**Leaf metabolite changes in tobacco at the vein clearing stage of cucumber mosaic virus infection**

Vein clearing, a loss of green along the leaf veins, is among the first visible symptoms after tobacco is infected with cucumber mosaic virus. Leaves of White Burley tobacco at this stage of M-strain infection were compared by untargeted GC-MS with leaves of uninfected plants. The uninfected leaves were sampled at several time points.

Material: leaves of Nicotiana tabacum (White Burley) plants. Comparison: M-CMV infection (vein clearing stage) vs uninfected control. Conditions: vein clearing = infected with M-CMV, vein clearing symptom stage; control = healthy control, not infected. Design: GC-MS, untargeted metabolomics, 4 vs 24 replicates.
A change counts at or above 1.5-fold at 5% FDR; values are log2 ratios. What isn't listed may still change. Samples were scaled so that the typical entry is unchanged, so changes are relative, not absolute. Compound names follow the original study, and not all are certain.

Of 83 compounds compared, 7 were higher and 6 lower in “vein clearing” than in “control”.

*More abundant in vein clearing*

| Name | Log2 ratio | Consistent replicates | q |
| --- | --- | --- | --- |
| Asparagine | +4.4 | 4/4 | 0.01 |
| Glutamine | +3.5 | 4/4 | 0.01 |
| Arginine | +2.6 | 4/4 | 0.01 |
| Citric acid | +2.6 | 4/4 | 0.04 |
| 2-Aminoadipic acid | +2.4 | 4/4 | 0.01 |
| Cyanoalanine | +1.9 | 4/4 | 0.01 |
| Lysine | +1.7 | 4/4 | 0.01 |

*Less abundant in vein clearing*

| Name | Log2 ratio | Consistent replicates | q |
| --- | --- | --- | --- |
| Cycloartenol | -2.9 | 4/4 | 0.01 |
| Stigmasterol | -2.3 | 4/4 | 0.02 |
| Fucosterol | -2.1 | 4/4 | 0.03 |
| Vitamin K1 | -2.1 | 4/4 | 0.04 |
| Campesterol | -2.1 | 4/4 | 0.03 |
| beta-Sitosterol | -2.0 | 4/4 | 0.04 |

Asparagine, glutamine and arginine rise strongly, pointing to a build-up of nitrogen-rich amino acids. On the other side, a whole group of plant sterols falls together: cycloartenol, campesterol, stigmasterol, beta-sitosterol and fucosterol. The chloroplast cofactor vitamin K1 also falls.